**FNR1 Ferredoxin-NADP reductase, chloroplast___(1 of 1) 1.18.1.2 - Ferredoxin--NADP(+) reductase in Chlamydomonas reinhardtii**

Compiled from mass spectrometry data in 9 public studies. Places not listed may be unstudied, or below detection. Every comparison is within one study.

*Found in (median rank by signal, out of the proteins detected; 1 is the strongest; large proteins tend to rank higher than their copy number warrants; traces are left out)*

- cultured cells; #45 of 2000 (7 studies, 18 to 110)

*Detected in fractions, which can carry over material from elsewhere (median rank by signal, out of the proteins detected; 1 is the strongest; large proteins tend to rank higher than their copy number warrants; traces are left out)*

- chloroplasts, low-density membrane; #10 of 210 (1 study)
- chloroplasts, thylakoid membranes; #48 of 380 (1 study)
- cultured cells, culture medium; #84 of 690 (1 study)